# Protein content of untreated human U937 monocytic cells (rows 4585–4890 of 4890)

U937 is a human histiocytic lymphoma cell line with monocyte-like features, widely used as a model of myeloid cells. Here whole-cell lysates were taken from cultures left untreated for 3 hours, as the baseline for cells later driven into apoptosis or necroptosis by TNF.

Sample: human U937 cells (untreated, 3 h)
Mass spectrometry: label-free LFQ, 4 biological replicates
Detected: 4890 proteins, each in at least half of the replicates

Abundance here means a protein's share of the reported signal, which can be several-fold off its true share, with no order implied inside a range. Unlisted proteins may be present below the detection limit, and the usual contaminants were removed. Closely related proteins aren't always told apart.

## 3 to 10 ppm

| gene | accession | name |
| --- | --- | --- |
| ADAP1 | O75689 | Arf-GAP with dual PH domain-containing protein 1 |
| AFF1 | P51825 | AF4/FMR2 family member 1 |
| AKT1S1 | Q96B36 | Proline-rich AKT1 substrate 1 |
| ANKRD13A | Q8IZ07 | Ankyrin repeat domain-containing protein 13A |
| AP1S1 | P61966 | AP-1 complex subunit sigma-1A |
| ARID3B | Q8IVW6 | AT-rich interactive domain-containing protein 3B |
| ARRDC1 | Q8N5I2 | Arrestin domain-containing protein 1 |
| ATXN3 | P54252 | Ataxin-3 |
| BAK1 | Q16611 | Bcl-2 homologous antagonist/killer |
| BCOR | Q6W2J9 | BCL-6 corepressor |
| BRCA1 | P38398 | Breast cancer type 1 susceptibility protein |
| BRD7 | Q9NPI1 | Bromodomain-containing protein 7 |
| C12orf57 | Q99622 | Protein C10 |
| C2orf49 | Q9BVC5 | Ashwin |
| CABIN1 | Q9Y6J0 | Calcineurin-binding protein cabin-1 |
| CBX8 | Q9HC52 | Chromobox protein homolog 8 |
| CCDC28A | Q8IWP9 | Coiled-coil domain-containing protein 28A |
| CCND3 | P30281 | G1/S-specific cyclin-D3 |
| CDK5RAP1 | Q96SZ6 | Mitochondrial tRNA methylthiotransferase CDK5RAP1 |
| CDKN1B | P46527 | Cyclin-dependent kinase inhibitor 1B |
| CDKN2AIPNL | Q96HQ2 | CDKN2AIP N-terminal-like protein |
| CENPQ | Q7L2Z9 | Centromere protein Q |
| CEP131 | Q9UPN4 | Centrosomal protein of 131 kDa |
| CFAP36 | Q96G28 | Cilia- and flagella-associated protein 36 |
| CFD | P00746 | Complement factor D |
| CHUK | O15111 | Inhibitor of nuclear factor kappa-B kinase subunit alpha |
| CKAP2L | Q8IYA6 | Cytoskeleton-associated protein 2-like |
| CMC2 | Q9NRP2 | COX assembly mitochondrial protein 2 homolog |
| COQ5 | Q5HYK3 | 2-methoxy-6-polyprenyl-1,4-benzoquinol methylase, mitochondrial |
| CPQ | Q9Y646 | Carboxypeptidase Q |
| CTBS | Q01459 | Di-N-acetylchitobiase |
| DCAF11 | Q8TEB1 | DDB1- and CUL4-associated factor 11 |
| DSCC1 | Q9BVC3 | Sister chromatid cohesion protein DCC1 |
| DTNBP1 | Q96EV8 | Dysbindin |
| EAF2 | Q96CJ1 | ELL-associated factor 2 |
| EIF2AK4 | Q9P2K8 | eIF-2-alpha kinase GCN2 |
| ELOVL1 | Q9BW60 | Very long chain fatty acid elongase 1 |
| ESCO2 | Q56NI9 | N-acetyltransferase ESCO2 |
| FAM234A | Q9H0X4 | Protein FAM234A |
| FBXO7 | Q9Y3I1 | F-box only protein 7 |
| FCHSD2 | O94868 | F-BAR and double SH3 domains protein 2 |
| FN1 | P02751 | Fibronectin |
| FNTB | P49356 | Protein farnesyltransferase subunit beta |
| GNA15 | P30679 | Guanine nucleotide-binding protein subunit alpha-15 |
| GPR108 | Q9NPR9 | Protein GPR108 |
| HELZ | P42694 | Probable helicase with zinc finger domain |
| HK3 | P52790 | Hexokinase-3 |
| HMCES | Q96FZ2 | Abasic site processing protein HMCES |
| HSDL1 | Q3SXM5 | Inactive hydroxysteroid dehydrogenase-like protein 1 |
| IFITM2 | Q01629 | Interferon-induced transmembrane protein 2 |
| ING3 | Q9NXR8 | Inhibitor of growth protein 3 |
| ISCU | Q9H1K1 | Iron-sulfur cluster assembly enzyme ISCU |
| KLF16 | Q9BXK1 | Krueppel-like factor 16 |
| LLPH | Q9BRT6 | Protein LLP homolog |
| LPGAT1 | Q92604 | Acyl-CoA:lysophosphatidylglycerol acyltransferase 1 |
| LRRC57 | Q8N9N7 | Leucine-rich repeat-containing protein 57 |
| LYRM4 | Q9HD34 | LYR motif-containing protein 4 |
| MED10 | Q9BTT4 | Mediator of RNA polymerase II transcription subunit 10 |
| MED16 | Q9Y2X0 | Mediator of RNA polymerase II transcription subunit 16 |
| MTHFR | P42898 | Methylenetetrahydrofolate reductase (NADPH) |
| MTIF3 | Q9H2K0 | Translation initiation factor IF-3, mitochondrial |
| NCF1/NCF1C/NCF1B | P14598 | Neutrophil cytosol factor 1 |
| NDUFB4 | O95168 | NADH dehydrogenase [ubiquinone] 1 beta subcomplex subunit 4 |
| NDUFC1 | O43677 | NADH dehydrogenase [ubiquinone] 1 subunit C1, mitochondrial |
| NFYC | Q13952 | Nuclear transcription factor Y subunit gamma |
| NHEJ1 | Q9H9Q4 | Non-homologous end-joining factor 1 |
| NR2C2AP | Q86WQ0 | Nuclear receptor 2C2-associated protein |
| NTHL1 | P78549 | Endonuclease III-like protein 1 |
| NUDT16L1 | Q9BRJ7 | Tudor-interacting repair regulator protein |
| PAN3 | Q58A45 | PAN2-PAN3 deadenylation complex subunit PAN3 |
| PARP2 | Q9UGN5 | Poly [ADP-ribose] polymerase 2 |
| PDCD2 | Q16342 | Programmed cell death protein 2 |
| PDZD8 | Q8NEN9 | PDZ domain-containing protein 8 |
| PHACTR3 | Q96KR7 | Phosphatase and actin regulator 3 |
| PHF2 | O75151 | Lysine-specific demethylase PHF2 |
| PHKB | Q93100 | Phosphorylase b kinase regulatory subunit beta |
| PPP3CB | P16298 | Serine/threonine-protein phosphatase 2B catalytic subunit beta isoform |
| RAD51AP1 | Q96B01 | RAD51-associated protein 1 |
| RAD54L2 | Q9Y4B4 | Helicase ARIP4 |
| RASA2 | Q15283 | Ras GTPase-activating protein 2 |
| RETREG2 | Q8NC44 | Reticulophagy regulator 2 |
| RFX5 | P48382 | DNA-binding protein RFX5 |
| RIN1 | Q13671 | Ras and Rab interactor 1 |
| RNF169 | Q8NCN4 | E3 ubiquitin-protein ligase RNF169 |
| RYBP | Q8N488 | RING1 and YY1-binding protein |
| SACS | Q9NZJ4 | Sacsin |
| SDF2 | Q99470 | Stromal cell-derived factor 2 |
| SEC11C | Q9BY50 | Signal peptidase complex catalytic subunit SEC11C |
| SHPK | Q9UHJ6 | Sedoheptulokinase |
| SLC20A1 | Q8WUM9 | Sodium-dependent phosphate transporter 1 |
| SLC43A1 | O75387 | Large neutral amino acids transporter small subunit 3 |
| SMARCAD1 | Q9H4L7 | SWI/SNF-related matrix-associated actin-dependent regulator of chromatin subfamily A containing DEAD/H box 1 |
| SMG7 | Q92540 | Nonsense-mediated mRNA decay factor SMG7 |
| SMN1 | Q16637 | Survival motor neuron protein |
| SNRK | Q9NRH2 | SNF-related serine/threonine-protein kinase |
| SSBP4 | Q9BWG4 | Single-stranded DNA-binding protein 4 |
| STAG1 | Q8WVM7 | Cohesin subunit SA-1 |
| TAOK2 | Q9UL54 | Serine/threonine-protein kinase TAO2 |
| TIGAR | Q9NQ88 | Fructose-2,6-bisphosphatase TIGAR |
| TOR3A | Q9H497 | Torsin-3A |
| TSEN34 | Q9BSV6 | tRNA-splicing endonuclease subunit Sen34 |
| TTC33 | Q6PID6 | Tetratricopeptide repeat protein 33 |
| TXNDC15 | Q96J42 | Thioredoxin domain-containing protein 15 |
| UBASH3B | Q8TF42 | Ubiquitin-associated and SH3 domain-containing protein B |
| UCKL1 | Q9NWZ5 | Uridine-cytidine kinase-like 1 |
| UNG | P13051 | Uracil-DNA glycosylase |
| UNK | Q9C0B0 | RING finger protein unkempt homolog |
| USP1 | O94782 | Ubiquitin carboxyl-terminal hydrolase 1 |
| USP22/USP27X | Q9UPT9 | Ubiquitin carboxyl-terminal hydrolase 22 |
| VAV3 | Q9UKW4 | Guanine nucleotide exchange factor VAV3 |
| VEZF1 | Q14119 | Vascular endothelial zinc finger 1 |
| ZFAND3 | Q9H8U3 | AN1-type zinc finger protein 3 |
| ZFP92 | A6NM28 | Zinc finger protein 92 homolog |
| ZNF395 | Q9H8N7 | Zinc finger protein 395 |
| ZNF574 | Q6ZN55 | Zinc finger protein 574 |
| ZNHIT2 | Q9UHR6 | Zinc finger HIT domain-containing protein 2 |

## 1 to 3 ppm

| symbol | protein id | protein |
| --- | --- | --- |
| ABHD17B | Q5VST6 | Alpha/beta hydrolase domain-containing protein 17B |
| ABHD6 | Q9BV23 | Monoacylglycerol lipase ABHD6 |
| ABRAXAS1 | Q6UWZ7 | BRCA1-A complex subunit Abraxas 1 |
| ADGRE2 | Q9UHX3 | Adhesion G protein-coupled receptor E2 |
| AOC1 | P19801 | Diamine oxidase [copper-containing] |
| APIP | Q96GX9 | Methylthioribulose-1-phosphate dehydratase |
| ARHGAP19 | Q14CB8 | Rho GTPase-activating protein 19 |
| ARHGAP9 | Q9BRR9 | Rho GTPase-activating protein 9 |
| ARL11 | Q969Q4 | ADP-ribosylation factor-like protein 11 |
| ARL8A | Q96BM9 | ADP-ribosylation factor-like protein 8A |
| B4GALT4 | O60513 | Beta-1,4-galactosyltransferase 4 |
| BCL7B | Q9BQE9 | B-cell CLL/lymphoma 7 protein family member B |
| BNIP3L/BNIP3 | O60238 | BCL2/adenovirus E1B 19 kDa protein-interacting protein 3-like |
| BORCS6 | Q96GS4 | BLOC-1-related complex subunit 6 |
| C1orf50 | Q9BV19 | Uncharacterized protein C1orf50 |
| C8orf82 | Q6P1X6 | UPF0598 protein C8orf82 |
| CAMSAP1 | Q5T5Y3 | Calmodulin-regulated spectrin-associated protein 1 |
| CARNMT1 | Q8N4J0 | Carnosine N-methyltransferase |
| CCM2 | Q9BSQ5 | Cerebral cavernous malformations 2 protein |
| CD4 | P01730 | T-cell surface glycoprotein CD4 |
| CDC45 | O75419 | Cell division control protein 45 homolog |
| CENPO | Q9BU64 | Centromere protein O |
| CEP41 | Q9BYV8 | Centrosomal protein of 41 kDa |
| CEP76 | Q8TAP6 | Centrosomal protein of 76 kDa |
| CHRAC1 | Q9NRG0 | Chromatin accessibility complex protein 1 |
| COMMD2 | Q86X83 | COMM domain-containing protein 2 |
| CSNK1G3 | Q9Y6M4 | Casein kinase I isoform gamma-3 |
| CYBC1 | Q9BQA9 | Cytochrome b-245 chaperone 1 |
| DCAKD | Q8WVC6 | Dephospho-CoA kinase domain-containing protein |
| DDA1 | Q9BW61 | DET1- and DDB1-associated protein 1 |
| DDX59 | Q5T1V6 | Probable ATP-dependent RNA helicase DDX59 |
| DENND10/DENND10P1 | Q8TCE6 | DENN domain-containing protein 10 |
| DIP2B | Q9P265 | Disco-interacting protein 2 homolog B |
| DNMT3A | Q9Y6K1 | DNA (cytosine-5)-methyltransferase 3A |
| DPH2 | Q9BQC3 | 2-(3-amino-3-carboxypropyl)histidine synthase subunit 2 |
| DYM | Q7RTS9 | Dymeclin |
| E2F4 | Q16254 | Transcription factor E2F4 |
| ECE2 | O60344 | Endothelin-converting enzyme 2 |
| ECM1 | Q16610 | Extracellular matrix protein 1 |
| ELP4 | Q96EB1 | Elongator complex protein 4 |
| ELP5 | Q8TE02 | Elongator complex protein 5 |
| EXOC6 | Q8TAG9 | Exocyst complex component 6 |
| FAHD1 | Q6P587 | Oxaloacetate tautomerase FAHD1, mitochondrial |
| FRA10AC1 | Q70Z53 | Protein FRA10AC1 |
| GBP5 | Q96PP8 | Guanylate-binding protein 5 |
| GCSH | P23434 | Glycine cleavage system H protein, mitochondrial |
| GFER | P55789 | FAD-linked sulfhydryl oxidase ALR |
| GLTP | Q9NZD2 | Glycolipid transfer protein |
| GMFB | P60983 | Glia maturation factor beta |
| GNAQ/GNA11 | P50148 | Guanine nucleotide-binding protein G(q) subunit alpha |
| GOLGA7 | Q7Z5G4 | Golgin subfamily A member 7 |
| GON4L | Q3T8J9 | GON-4-like protein |
| GPR107 | Q5VW38 | Protein GPR107 |
| GPR89A/GPR89B | B7ZAQ6 | Golgi pH regulator A |
| GPSM3 | Q9Y4H4 | G-protein-signaling modulator 3 |
| GTF2A1 | P52655 | Transcription initiation factor IIA subunit 1 |
| GTF2H4 | Q92759 | General transcription factor IIH subunit 4 |
| GUF1 | Q8N442 | Translation factor GUF1, mitochondrial |
| HAAO | P46952 | 3-hydroxyanthranilate 3,4-dioxygenase |
| HDAC3 | O15379 | Histone deacetylase 3 |
| HECTD3 | Q5T447 | E3 ubiquitin-protein ligase HECTD3 |
| HIDE1 | A8MVS5 | Protein HIDE1 |
| HMGCR | P04035 | 3-hydroxy-3-methylglutaryl-coenzyme A reductase |
| HOXA10 | P31260 | Homeobox protein Hox-A10 |
| HPS3 | Q969F9 | BLOC-2 complex member HPS3 |
| HTRA2 | O43464 | Serine protease HTRA2, mitochondrial |
| IBA57 | Q5T440 | Iron-sulfur cluster assembly factor IBA57, mitochondrial |
| ICMT | O60725 | Protein-S-isoprenylcysteine O-methyltransferase |
| IGF1R | P08069 | Insulin-like growth factor 1 receptor |
| IGFBP2 | P18065 | Insulin-like growth factor-binding protein 2 |
| IQSEC1 | Q6DN90 | IQ motif and SEC7 domain-containing protein 1 |
| ITGAM | P11215 | Integrin alpha-M |
| ITPRIP | Q8IWB1 | Inositol 1,4,5-trisphosphate receptor-interacting protein |
| IVNS1ABP | Q9Y6Y0 | Influenza virus NS1A-binding protein |
| KCTD10 | Q9H3F6 | BTB/POZ domain-containing adapter for CUL3-mediated RhoA degradation protein 3 |
| KDM1B | Q8NB78 | Lysine-specific histone demethylase 2 |
| KDM4A | O75164 | Lysine-specific demethylase 4A |
| KIAA0319L | Q8IZA0 | Dyslexia-associated protein KIAA0319-like protein |
| L2HGDH | Q9H9P8 | L-2-hydroxyglutarate dehydrogenase, mitochondrial |
| LDB1 | Q86U70 | LIM domain-binding protein 1 |
| MAD2L2 | Q9UI95 | Mitotic spindle assembly checkpoint protein MAD2B |
| MAN2A2 | P49641 | Alpha-mannosidase 2x |
| MAP2K7 | O14733 | Dual specificity mitogen-activated protein kinase kinase 7 |
| MAU2 | Q9Y6X3 | MAU2 chromatid cohesion factor homolog |
| MEA1 | Q16626 | Male-enhanced antigen 1 |
| MED26 | O95402 | Mediator of RNA polymerase II transcription subunit 26 |
| MFSD1 | Q9H3U5 | Lysosomal dipeptide transporter MFSD1 |
| MGAT5 | Q09328 | Alpha-1,6-mannosylglycoprotein 6-beta-N-acetylglucosaminyltransferase A |
| Mgu | P10746 | Uroporphyrinogen-III synthase |
| MPDU1 | O75352 | Mannose-P-dolichol utilization defect 1 protein |
| MRPL34 | Q9BQ48 | Large ribosomal subunit protein bL34m |
| MRPS33 | Q9Y291 | Small ribosomal subunit protein mS33 |
| MTMR12 | Q9C0I1 | Myotubularin-related protein 12 |
| MTRR | Q9UBK8 | Methionine synthase reductase |
| MYADM | Q96S97 | Myeloid-associated differentiation marker |
| MYL6B | P14649 | Myosin light chain 6B |
| MYSM1 | Q5VVJ2 | Deubiquitinase MYSM1 |
| MZT1 | Q08AG7 | Mitotic-spindle organizing protein 1 |
| MZT2A | Q6P582 | Mitotic-spindle organizing protein 2A |
| NANP | Q8TBE9 | N-acylneuraminate-9-phosphatase |
| NDUFB3 | O43676 | NADH dehydrogenase [ubiquinone] 1 beta subcomplex subunit 3 |
| NDUFS7 | O75251 | NADH dehydrogenase [ubiquinone] iron-sulfur protein 7, mitochondrial |
| NECTIN2 | Q92692 | Nectin-2 |
| NEDD1 | Q8NHV4 | Protein NEDD1 |
| NFRKB | Q6P4R8 | Nuclear factor related to kappa-B-binding protein |
| NRGN | Q92686 | Neurogranin |
| NSUN4 | Q96CB9 | 5-cytosine rRNA methyltransferase NSUN4 |
| NSUN6 | Q8TEA1 | tRNA (cytosine(72)-C(5))-methyltransferase NSUN6 |
| ORC5 | O43913 | Origin recognition complex subunit 5 |
| ORC6 | Q9Y5N6 | Origin recognition complex subunit 6 |
| PACC1 | Q9H813 | Proton-activated chloride channel |
| PALS2 | Q9NZW5 | Protein PALS2 |
| PCYOX1L | Q8NBM8 | Prenylcysteine oxidase 1-like |
| PDP1 | Q9P0J1 | [Pyruvate dehydrogenase [acetyl-transferring]]-phosphatase 1, mitochondrial |
| PIGG | Q5H8A4 | GPI ethanolamine phosphate transferase 2, catalytic subunit |
| PLS1 | Q14651 | Plastin-1 |
| PODXL2 | Q9NZ53 | Podocalyxin-like protein 2 |
| POLE2 | P56282 | DNA polymerase epsilon subunit 2 |
| POLR2K | P53803 | DNA-directed RNA polymerases I, II, and III subunit RPABC4 |
| PPP2CB | P62714 | Serine/threonine-protein phosphatase 2A catalytic subunit beta isoform |
| PSMG4 | Q5JS54 | Proteasome assembly chaperone 4 |
| PSRC1 | Q6PGN9 | Proline/serine-rich coiled-coil protein 1 |
| PSTPIP2 | Q9H939 | Proline-serine-threonine phosphatase-interacting protein 2 |
| PTGR2 | Q8N8N7 | Prostaglandin reductase 2 |
| PTGR3 | Q8N4Q0 | Prostaglandin reductase 3 |
| RABAC1 | Q9UI14 | Prenylated Rab acceptor protein 1 |
| RAD54B | Q9Y620 | DNA repair and recombination protein RAD54B |
| RBMX2 | Q9Y388 | RNA-binding motif protein, X-linked 2 |
| RCOR3 | Q9P2K3 | REST corepressor 3 |
| RMND5A | Q9H871 | E3 ubiquitin-protein transferase RMND5A |
| RNF220 | Q5VTB9 | E3 ubiquitin-protein ligase RNF220 |
| ROGDI | Q9GZN7 | Protein rogdi homolog |
| RPP38 | P78345 | Ribonuclease P protein subunit p38 |
| RPS19BP1 | Q86WX3 | Active regulator of SIRT1 |
| RPTOR | Q8N122 | Regulatory-associated protein of mTOR |
| SAMD9 | Q5K651 | Sterile alpha motif domain-containing protein 9 |
| SELENOS | Q9BQE4 | Selenoprotein S |
| SEPHS2 | Q99611 | Selenide, water dikinase 2 |
| SERINC1 | Q9NRX5 | Serine incorporator 1 |
| SH3BP2 | P78314 | SH3 domain-binding protein 2 |
| SH3GLB2 | Q9NR46 | Endophilin-B2 |
| SIRT6 | Q8N6T7 | NAD-dependent protein deacylase sirtuin-6 |
| SLC27A2 | O14975 | Long-chain fatty acid transport protein 2 |
| SLC30A7 | Q8NEW0 | Zinc transporter 7 |
| SLC5A6 | Q9Y289 | Sodium-dependent multivitamin transporter |
| SNX9 | Q9Y5X1 | Sorting nexin-9 |
| SPDL1 | Q96EA4 | Protein Spindly |
| SPINT1 | O43278 | Kunitz-type protease inhibitor 1 |
| STARD3NL | O95772 | STARD3 N-terminal-like protein |
| STX6 | O43752 | Syntaxin-6 |
| SULT1A4/SULT1A3 | P0DMN0 | Sulfotransferase 1A4 |
| TAOK1 | Q7L7X3 | Serine/threonine-protein kinase TAO1 |
| TCAF1 | Q9Y4C2 | TRPM8 channel-associated factor 1 |
| TCEANC2 | Q96MN5 | Transcription elongation factor A N-terminal and central domain-containing protein 2 |
| THEM4 | Q5T1C6 | Acyl-coenzyme A thioesterase THEM4 |
| THG1L | Q9NWX6 | Probable tRNA(His) guanylyltransferase |
| TMBIM6 | P55061 | Bax inhibitor 1 |
| TMCO4 | Q5TGY1 | Transmembrane and coiled-coil domain-containing protein 4 |
| TMEM70 | Q9BUB7 | Transmembrane protein 70, mitochondrial |
| TMPPE | Q6ZT21 | Transmembrane protein with metallophosphoesterase domain |
| TMT1B | Q6UX53 | Thiol S-methyltransferase TMT1B |
| TOMM40L | Q969M1 | Mitochondrial import receptor subunit TOM40B |
| TOR1A | O14656 | Torsin-1A |
| TRADD | Q15628 | Tumor necrosis factor receptor type 1-associated DEATH domain protein |
| TSEN54 | Q7Z6J9 | tRNA-splicing endonuclease subunit Sen54 |
| UBP1 | Q9NZI7 | Upstream-binding protein 1 |
| ULK3 | Q6PHR2 | Serine/threonine-protein kinase ULK3 |
| USF2 | Q15853 | Upstream stimulatory factor 2 |
| UXT | Q9UBK9 | Protein UXT |
| VAV2 | P52735 | Guanine nucleotide exchange factor VAV2 |
| VIPAS39 | Q9H9C1 | Spermatogenesis-defective protein 39 homolog |
| VPS8 | Q8N3P4 | Vacuolar protein sorting-associated protein 8 homolog |
| VTI1A | Q96AJ9 | Vesicle transport through interaction with t-SNAREs homolog 1A |
| WDR83 | Q9BRX9 | WD repeat domain-containing protein 83 |
| WDR89 | Q96FK6 | WD repeat-containing protein 89 |
| XIAP | P98170 | E3 ubiquitin-protein ligase XIAP |
| XXYLT1 | Q8NBI6 | Xyloside xylosyltransferase 1 |
| YIF1B | Q5BJH7 | Protein YIF1B |
| YIPF6 | Q96EC8 | Protein YIPF6 |
| ZFAND5 | O76080 | AN1-type zinc finger protein 5 |
| ZFPL1 | O95159 | Zinc finger protein-like 1 |
| ZKSCAN1 | P17029 | Zinc finger protein with KRAB and SCAN domains 1 |
| ZMIZ1 | Q9ULJ6 | Zinc finger MIZ domain-containing protein 1 |
| ZNF143 | P52747 | Zinc finger protein 143 |
| ZNF217 | O75362 | Zinc finger protein 217 |
| ZNF579 | Q8NAF0 | Zinc finger protein 579 |

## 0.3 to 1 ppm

| gene | accession | description |
| --- | --- | --- |
| AGTPBP1 | Q9UPW5 | Cytosolic carboxypeptidase 1 |
| ALG8 | Q9BVK2 | Dolichyl pyrophosphate Glc1Man9GlcNAc2 alpha-1,3-glucosyltransferase |
| CDKN2C | P42773 | Cyclin-dependent kinase 4 inhibitor C |
| RPUSD4 | Q96CM3 | Pseudouridylate synthase RPUSD4, mitochondrial |